BT_0631 – C_GCAxxG_C_C family protein, Bacteroides thetaiotaomicron

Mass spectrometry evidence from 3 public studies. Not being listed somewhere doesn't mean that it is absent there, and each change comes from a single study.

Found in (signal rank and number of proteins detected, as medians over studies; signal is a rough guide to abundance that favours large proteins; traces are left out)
- cultured cells — no. 1000 of 1900 (2 studies, 690 to 1300)

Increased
- mucin vs glucose as sole carbon source [Bacteroides thetaiotaomicron VPI-5482 cultures in minimal medium]: 2x (n=3)
- BT1221 (G6PDH) deletion vs wild type [whole cells of Bacteroides thetaiotaomicron VPI-5482]: 2.6x (n=6)
- rokA (glucokinase) deletion vs wild type [whole cells of Bacteroides thetaiotaomicron VPI-5482]: 4.9x (n=5)

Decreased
- co-culture with Agathobacter rectalis vs mono-culture [Bacteroides thetaiotaomicron grown anaerobically in mGAM medium]: 1.9x (n=4)